**Ferredoxin--NADP reductase, chloroplastic (LOC100789291), Glycine max**

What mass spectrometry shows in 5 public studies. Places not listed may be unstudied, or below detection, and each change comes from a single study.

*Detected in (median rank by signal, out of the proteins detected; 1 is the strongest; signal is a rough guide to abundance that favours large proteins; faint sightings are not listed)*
- root	no. 1200 of 5500 (1 study)
- leaf	no. 1500 of 7200 (1 study)
- radicle	no. 1300 of 3100 (1 study)
- alternative protein food	no. 1800 of 4300 (1 study)
- seed	no. 1900 of 3500 (1 study)